Maternal serum proteins at delivery compared with the third trimester in humans

Serum from the same mothers was compared between the start of the third trimester and the time of delivery. Labour is accompanied by an inflammatory acute-phase response. Expulsion of the placenta removes the source of placental hormones such as placental lactogen and pregnancy-specific glycoproteins.

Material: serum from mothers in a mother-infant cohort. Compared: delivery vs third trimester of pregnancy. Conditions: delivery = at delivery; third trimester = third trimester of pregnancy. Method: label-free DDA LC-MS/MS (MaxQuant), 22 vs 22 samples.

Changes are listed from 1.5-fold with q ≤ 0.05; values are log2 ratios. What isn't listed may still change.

Of 387 proteins tested, 23 were higher and 14 lower in “delivery” than in “third trimester”.

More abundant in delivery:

| Gene | Protein | Log2 fold change | Replicates agreeing | q |
| --- | --- | --- | --- | --- |
| SAA2 | Serum amyloid A-2 protein | +6.4 | 17/17 | 2e-09 |
| SAA1/SAA2 | Serum amyloid A-1 protein | +5.8 | 22/22 | 2e-14 |
| CRP | C-reactive protein | +4.1 | 21/21 | 3e-09 |
| FGL1 | Fibrinogen-like protein 1 | +1.7 | 8/9 | 0.02 |
| LNPEP | Leucyl-cystinyl aminopeptidase | +1.5 | 20/21 | 1e-05 |
| FGG | Fibrinogen gamma chain | +1.2 | 18/22 | 0.006 |
| FGB | Fibrinogen beta chain | +1.2 | 16/22 | 0.01 |
| PAPPA | Pappalysin-1 | +1.1 | 20/22 | 2e-06 |
| CFHR3/CFHR4 | Complement factor H-related protein 3 | +1.0 | 18/21 | 0.0007 |
| CFD | Complement factor D | +1.0 | 18/21 | 0.0006 |
| LBP | Lipopolysaccharide-binding protein | +0.9 | 20/22 | 4e-05 |
| VWF | von Willebrand factor | +0.9 | 20/22 | 0.0007 |
| SAA4 | Serum amyloid A-4 protein | +0.8 | 21/22 | 9e-07 |
| NID1 | Nidogen-1 | +0.8 | 14/18 | 0.04 |
| LRG1 | Leucine-rich alpha-2-glycoprotein | +0.8 | 22/22 | 6e-08 |
| INHBC | Inhibin beta C chain | +0.7 | 11/13 | 0.02 |
| PRG4 | Proteoglycan 4 | +0.7 | 17/22 | 0.007 |
| RNASE1 | Ribonuclease pancreatic | +0.7 | 14/18 | 0.02 |
| CD14 | Monocyte differentiation antigen CD14 | +0.7 | 21/22 | 0.0005 |
| F5 | Coagulation factor V | +0.7 | 22/22 | 4e-06 |
| ORM1 | Alpha-1-acid glycoprotein 1 | +0.6 | 21/22 | 1e-07 |
| SERPINA3 | Alpha-1-antichymotrypsin | +0.6 | 20/22 | 1e-06 |
| CST3 | Cystatin-C | +0.6 | 20/22 | 0.006 |

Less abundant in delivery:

| Symbol | Protein name | Log2 fold change | Replicates agreeing | q |
| --- | --- | --- | --- | --- |
| CSH2/CSH1/GH1/… | Chorionic somatomammotropin hormone 2 | -5.5 | 7/7 | 4e-05 |
| CGB2/CGB1 | Choriogonadotropin subunit beta variant 2 | -3.1 | 5/5 | 0.0005 |
| PSG2 | Pregnancy-specific beta-1-glycoprotein 2 | -2.5 | 17/17 | 1e-07 |
| ENPP2 | Autotaxin | -1.7 | 20/22 | 0.0007 |
| PSG4/PSG7/PSG3/… | Pregnancy-specific beta-1-glycoprotein 4 | -1.4 | 19/22 | 0.0002 |
| CETP | Cholesteryl ester transfer protein | -1.2 | 20/22 | 5e-05 |
| PSG6 | Pregnancy-specific beta-1-glycoprotein 6 | -0.9 | 11/15 | 0.01 |
| HGFAC | Hepatocyte growth factor activator serine protease | -0.9 | 20/22 | 7e-05 |
| QSOX1 | Sulfhydryl oxidase 1 | -0.8 | 18/22 | 0.005 |
| PSG11/PSG1/PSG2/… | Pregnancy-specific beta-1-glycoprotein 11 | -0.7 | 17/22 | 0.005 |
| PSG3/PSG8/PSG1/… | Pregnancy-specific beta-1-glycoprotein 3 | -0.7 | 18/22 | 0.0009 |
| UBA52/RPS27A/UBB/… | Ubiquitin-ribosomal protein eL40 fusion protein | -0.6 | 14/15 | 0.02 |
| FCN2 | Ficolin-2 | -0.6 | 15/21 | 0.04 |

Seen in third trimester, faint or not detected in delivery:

| Symbol | Name | Replicates detected |
| --- | --- | --- |
| PSG5 | Pregnancy-specific beta-1-glycoprotein 5 | 19/22 |

The strongest rises are the acute-phase proteins serum amyloid A and C-reactive protein, with fibrinogen chains and lipopolysaccharide-binding protein also higher, consistent with an inflammatory response around labour. Chorionic somatomammotropin (placental lactogen) falls most, in line with its short half-life after the placenta is delivered. The hCG beta subunit and several pregnancy-specific glycoproteins also decline.